== Danio rerio ensa, Alpha-endosulfine [Q1L8X2] ==

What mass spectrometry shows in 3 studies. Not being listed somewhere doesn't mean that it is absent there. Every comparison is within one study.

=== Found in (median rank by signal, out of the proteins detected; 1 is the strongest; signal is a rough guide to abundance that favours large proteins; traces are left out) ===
- brain [no. 360 of 800 (1 study)]
- retina [no. 490 of 1300 (1 study)]
- larval trunk [no. 4500 of 6800 (1 study)]